# dnaB – Replicative DNA helicase, Staphylococcus aureus [A0A0H2XFI1]

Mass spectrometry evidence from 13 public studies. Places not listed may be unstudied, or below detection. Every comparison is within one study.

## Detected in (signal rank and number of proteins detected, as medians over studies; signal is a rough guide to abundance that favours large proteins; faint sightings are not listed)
  cultured cells  rank 840 of 1500 (12 studies, middle half 650 to 970)

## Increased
  ciprofloxacin-resistant Staphylococcus aureus (strain NCTC 8325 background); A549 cell infection environment vs TSB medium: 3.3-fold (n=3)
  Staphylococcus aureus JE2 (MRSA) cultures grown on agar; growth on bovine serum vs growth on BHI: 2.5-fold (n=5)
  Staphylococcus aureus JE2 (MRSA) cultures grown on agar; growth in milk vs growth on BHI: 1.8-fold (n=5)

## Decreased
  Staphylococcus aureus NCTC 8325 cultures in stationary growth phase; 3.13 µM I16 vs DMSO, stationary phase: 1.9-fold (n=3)